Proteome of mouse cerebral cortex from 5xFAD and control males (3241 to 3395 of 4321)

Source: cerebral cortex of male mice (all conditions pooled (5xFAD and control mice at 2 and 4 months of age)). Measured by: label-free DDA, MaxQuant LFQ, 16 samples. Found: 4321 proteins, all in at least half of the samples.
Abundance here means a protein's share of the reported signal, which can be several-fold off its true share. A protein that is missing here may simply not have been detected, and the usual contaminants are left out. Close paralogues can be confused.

| gene name | accession | protein | amount (ppm) |
| --- | --- | --- | --- |
| Ncbp1 | Q3UYV9 | Nuclear cap-binding protein subunit 1 | 12 |
| Wnk1 | P83741 | Serine/threonine-protein kinase WNK1 | 12 |
| Ufc1 | Q9CR09 | Ubiquitin-fold modifier-conjugating enzyme 1 | 12 |
| Lyplal1 | Q3UFF7 | Lysophospholipase-like protein 1 | 12 |
| Tubg1 | P83887 | Tubulin gamma-1 chain | 12 |
| Mfsd6 | Q8CBH5 | Major facilitator superfamily domain-containing protein 6 | 12 |
| Sco2 | Q8VCL2 | Protein SCO2 homolog, mitochondrial | 12 |
| Kcna4 | Q61423 | Potassium voltage-gated channel subfamily A member 4 | 12 |
| Jph3 | Q9ET77 | Junctophilin-3 | 12 |
| Lclat1 | Q3UN02 | Lysocardiolipin acyltransferase 1 | 12 |
| Sdf2 | Q9DCT5 | Stromal cell-derived factor 2 | 12 |
| Dek | Q7TNV0 | Protein DEK | 12 |
| R3hdm2 | Q80TM6 | R3H domain-containing protein 2 | 12 |
| Supt16h | Q920B9 | FACT complex subunit SPT16 | 12 |
| Sema4d | O09126 | Semaphorin-4D | 12 |
| Ubqln4 | Q99NB8 | Ubiquilin-4 | 12 |
| Tbk1 | Q9WUN2 | Serine/threonine-protein kinase TBK1 | 12 |
| Nlgn1 | Q99K10 | Neuroligin-1 | 12 |
| Spcs2 | Q9CYN2 | Signal peptidase complex subunit 2 | 12 |
| Shc3 | Q61120 | SHC-transforming protein 3 | 12 |
| Ap3m1 | Q9JKC8 | AP-3 complex subunit mu-1 | 12 |
| Rasa1 | E9PYG6 | Ras GTPase-activating protein 1 | 12 |
| Ubxn2b | Q0KL01 | UBX domain-containing protein 2B | 12 |
| Iglon5 | Q8HW98 | IgLON family member 5 | 12 |
| Ate1 | Q9Z2A5 | Arginyl-tRNA--protein transferase 1 | 12 |
| Svip | Q3UZP4 | Small VCP/p97-interacting protein | 12 |
| Custos | Q3UY34 | Protein CUSTOS | 12 |
| Cuta | Q9CQ89 | Protein CutA | 12 |
| Xrn2 | Q9DBR1 | 5'-3' exoribonuclease 2 | 12 |
| Babam1 | Q3UI43 | BRISC and BRCA1-A complex member 1 | 12 |
| Trappc12 | Q8K2L8 | Trafficking protein particle complex subunit 12 | 12 |
| Irgm1 | Q60766 | Immunity-related GTPase family M protein 1 | 12 |
| Supv3l1 | Q80YD1 | ATP-dependent RNA helicase SUPV3L1, mitochondrial | 12 |
| Vmp1 | Q99KU0 | Vacuole membrane protein 1 | 12 |
| Lmbrd2 | Q8C561 | G-protein coupled receptor-associated protein LMBRD2 | 12 |
| Plekha6 | Q7TQG1 | Pleckstrin homology domain-containing family A member 6 | 12 |
| Ppp1r37 | Q8BKR5 | Protein phosphatase 1 regulatory subunit 37 | 12 |
| Ttc9b | Q9D6E4 | Tetratricopeptide repeat protein 9B | 12 |
| Sqor | Q9R112 | Sulfide:quinone oxidoreductase, mitochondrial | 12 |
| Ankrd13d | Q6PD24 | Ankyrin repeat domain-containing protein 13D | 12 |
| QNG1 | G3X8U3 | Queuosine 5'-phosphate N-glycosylase/hydrolase | 12 |
| GOLGA7B | Q9D428 | Golgin subfamily A member 7B | 12 |
| Ddx23 | D3Z0M9 | Probable ATP-dependent RNA helicase DDX23 | 12 |
| Crot | Q9DC50 | Peroxisomal carnitine O-octanoyltransferase | 12 |
| Sars2 | Q9JJL8 | Serine--tRNA ligase, mitochondrial | 12 |
| Rab27b | Q99P58 | Ras-related protein Rab-27B | 12 |
| Ppih | Q9D868 | Peptidyl-prolyl cis-trans isomerase H | 12 |
| Mrps26 | Q80ZS3 | Small ribosomal subunit protein mS26 | 12 |
| Cav1 | P49817 | Caveolin-1 | 12 |
| Zranb2 | Q9R020 | Zinc finger Ran-binding domain-containing protein 2 | 12 |
| Cdh10 | P70408 | Cadherin-10 | 12 |
| Chchd2 | Q9D1L0 | Coiled-coil-helix-coiled-coil-helix domain-containing protein 2 | 12 |
| Cntnap4 | Q99P47 | Contactin-associated protein-like 4 | 12 |
| Tanc1 | Q0VGY8 | Protein TANC1 | 12 |
| Slc4a3 | P16283 | Anion exchange protein 3 | 12 |
| Dis3l2 | Q8CI75 | DIS3-like exonuclease 2 | 12 |
| Ccdc124 | Q9D8X2 | Coiled-coil domain-containing protein 124 | 12 |
| Nudt5 | Q9JKX6 | ADP-sugar pyrophosphatase | 12 |
| H1f10 | Q80ZM5 | H1 histone family, member X | 12 |
| Washc2 | Q6PGL7 | WASH complex subunit 2 | 12 |
| Sf3b6 | P59708 | Splicing factor 3B subunit 6 | 12 |
| Hmgb3 | O54879 | High mobility group protein B3 | 12 |
| Dhdh | Q9DBB8 | Trans-1,2-dihydrobenzene-1,2-diol dehydrogenase | 12 |
| Cpm | Q80V42 | Carboxypeptidase M | 12 |
| Cfdp1 | O88271 | Craniofacial development protein 1 | 12 |
| Serpine2 | Q07235 | Glia-derived nexin | 12 |
| Bcat2 | O35855 | Branched-chain-amino-acid aminotransferase, mitochondrial | 12 |
| Mef2d | Q63943 | Myocyte-specific enhancer factor 2D | 12 |
| Lmtk2 | Q3TYD6 | Serine/threonine-protein kinase LMTK2 | 12 |
| Sestd1 | Q80UK0 | SEC14 domain and spectrin repeat-containing protein 1 | 12 |
| Osbp2 | Q5QNQ6 | Oxysterol-binding protein 2 | 12 |
| Nsg2 | P47759 | Neuronal vesicle trafficking-associated protein 2 | 12 |
| Atp2c1 | Q80XR2 | Calcium-transporting ATPase type 2C member 1 | 12 |
| Htatsf1 | Q8BGC0 | 17S U2 SnRNP complex component HTATSF1 | 12 |
| Oxa1l | Q8BGA9 | Mitochondrial inner membrane protein OXA1L | 12 |
| Plgrkt | Q9D3P8 | Plasminogen receptor (KT) | 12 |
| Chkb | O55229 | Choline/ethanolamine kinase | 11 |
| Maip1 | Q8BHE8 | m-AAA protease-interacting protein 1, mitochondrial | 11 |
| Atg9a | Q68FE2 | Autophagy-related protein 9A | 11 |
| Wdr20 | Q3UWE6 | WD repeat-containing protein 20 | 11 |
| Lama2 | Q60675 | Laminin subunit alpha-2 | 11 |
| Rac3 | P60764 | Ras-related C3 botulinum toxin substrate 3 | 11 |
| Ripor1 | Q68FE6 | Rho family-interacting cell polarization regulator 1 | 11 |
| Kctd4 | Q9D7X1 | BTB/POZ domain-containing protein KCTD4 | 11 |
| Tiam1 | Q60610 | Rho guanine nucleotide exchange factor TIAM1 | 11 |
| Kpna6 | O35345 | Importin subunit alpha-7 | 11 |
| Mfsd4a | Q6PDC8 | Major facilitator superfamily domain-containing protein 4A | 11 |
| Efr3a | Q8BG67 | Protein EFR3 homolog A | 11 |
| Edil3 | O35474 | EGF-like repeat and discoidin I-like domain-containing protein 3 | 11 |
| Tnfaip8l3 | Q3TBL6 | Tumor necrosis factor alpha-induced protein 8-like protein 3 | 11 |
| Arl6 | O88848 | ADP-ribosylation factor-like protein 6 | 11 |
| Polr2a | P08775 | DNA-directed RNA polymerase II subunit RPB1 | 11 |
| Zfyve1 | Q810J8 | Zinc finger FYVE domain-containing protein 1 | 11 |
| Pde4a | O89084 | 3',5'-cyclic-AMP phosphodiesterase 4A | 11 |
| Son | Q9QX47 | Protein SON | 11 |
| Naprt | Q8CC86 | Nicotinate phosphoribosyltransferase | 11 |
| Pi4k2a | Q2TBE6 | Phosphatidylinositol 4-kinase type 2-alpha | 11 |
| Als2 | Q920R0 | Alsin | 11 |
| Mdp1 | Q9D967 | Magnesium-dependent phosphatase 1 | 11 |
| Wdr45 | Q91VM3 | WD repeat domain phosphoinositide-interacting protein 4 | 11 |
| Gspt2 | Q149F3 | Eukaryotic peptide chain release factor GTP-binding subunit ERF3B | 11 |
| Ssr1 | Q9CY50 | Translocon-associated protein subunit alpha | 11 |
| Pacsin3 | Q99JB8 | Protein kinase C and casein kinase II substrate protein 3 | 11 |
| Mpdz | Q8VBX6 | Multiple PDZ domain protein | 11 |
| Cpne2 | P59108 | Copine-2 | 11 |
| Dmac2l | Q9CRA7 | ATP synthase subunit s, mitochondrial | 11 |
| Ncstn | P57716 | Nicastrin | 11 |
| Fxr1 | Q61584 | RNA-binding protein FXR1 | 11 |
| Gjc3 | Q921C1 | Gap junction gamma-3 protein | 11 |
| Sec16a | E9QAT4 | Protein transport protein Sec16A | 11 |
| Plin3 | Q9DBG5 | Perilipin-3 | 11 |
| Znfx1 | Q8R151 | NFX1-type zinc finger-containing protein 1 | 11 |
| Cmtr1 | Q9DBC3 | Cap-specific mRNA (nucleoside-2'-O-)-methyltransferase 1 | 11 |
| Rbm22 | Q8BHS3 | Pre-mRNA-splicing factor RBM22 | 11 |
| Esyt1 | Q3U7R1 | Extended synaptotagmin-1 | 11 |
| Msrb2 | Q78J03 | Methionine-R-sulfoxide reductase B2, mitochondrial | 11 |
| Vps26c | O35075 | Vacuolar protein sorting-associated protein 26C | 11 |
| Brinp2 | Q6DFY8 | BMP/retinoic acid-inducible neural-specific protein 2 | 11 |
| Coq5 | Q9CXI0 | 2-methoxy-6-polyprenyl-1,4-benzoquinol methylase, mitochondrial | 11 |
| Lemd3 | Q9WU40 | Inner nuclear membrane protein Man1 | 11 |
| Vamp7 | P70280 | Vesicle-associated membrane protein 7 | 11 |
| Smcr8 | Q3UMB5 | Guanine nucleotide exchange protein SMCR8 | 11 |
| Gcat | O88986 | 2-amino-3-ketobutyrate coenzyme A ligase, mitochondrial | 11 |
| Tmem109 | Q3UBX0 | Voltage-gated monoatomic cation channel TMEM109 | 11 |
| Usp4 | P35123 | Ubiquitin carboxyl-terminal hydrolase 4 | 11 |
| Vps8 | Q0P5W1 | Vacuolar protein sorting-associated protein 8 homolog | 11 |
| Sh2d5 | Q8JZW5 | SH2 domain-containing protein 5 | 11 |
| Snx15 | Q91WE1 | Sorting nexin-15 | 11 |
| Syt17 | Q920M7 | Synaptotagmin-17 | 11 |
| Mtmr7 | Q9Z2C9 | Phosphatidylinositol-3-phosphate phosphatase MTMR7 | 11 |
| Plppr3 | Q7TPB0 | Phospholipid phosphatase-related protein type 3 | 11 |
| Tbc1d15 | Q9CXF4 | TBC1 domain family member 15 | 11 |
| Cisd2 | Q9CQB5 | CDGSH iron-sulfur domain-containing protein 2 | 11 |
| Ehd4 | Q9EQP2 | EH domain-containing protein 4 | 11 |
| Maea | Q4VC33 | E3 ubiquitin-protein transferase MAEA | 11 |
| Nipa1 | Q8BHK1 | Magnesium transporter NIPA1 | 11 |
| Gfus | P23591 | GDP-L-fucose synthase | 11 |
| Ndufaf4 | Q9D1H6 | NADH dehydrogenase [ubiquinone] 1 alpha subcomplex assembly factor 4 | 11 |
| Serpinh1 | P19324 | Serpin H1 | 11 |
| Dgkq | Q6P5E8 | Diacylglycerol kinase theta | 11 |
| Cyp2d22 | Q9JKY7 | Cytochrome P450 | 11 |
| Abhd11 | Q8K4F5 | sn-1-specific diacylglycerol lipase ABHD11 | 11 |
| Tgfbrap1 | Q3UR70 | Transforming growth factor-beta receptor-associated protein 1 | 11 |
| Tomm5 | B1AXP6 | Mitochondrial import receptor subunit TOM5 homolog | 11 |
| C1ql3 | Q9ESN4 | Complement C1q-like protein 3 | 11 |
| Nudcd2 | Q9CQ48 | NudC domain-containing protein 2 | 11 |
| Cpd | O89001 | Carboxypeptidase D | 11 |
| Ubr2 | Q6WKZ8 | E3 ubiquitin-protein ligase UBR2 | 11 |
| Ap1s1 | P61967 | AP-1 complex subunit sigma-1A | 11 |
| Eif2b1 | Q99LC8 | Translation initiation factor eIF2B subunit alpha | 11 |
| Mtss2 | Q6P9S0 | Protein MTSS 2 | 11 |
| Dhps | Q3TXU5 | Deoxyhypusine synthase | 11 |
| Map2k7 | Q8CE90 | Dual specificity mitogen-activated protein kinase kinase 7 | 11 |
| Apoa4 | P06728 | Apolipoprotein A-IV | 11 |
| Rer1 | Q9CQU3 | Protein RER1 | 11 |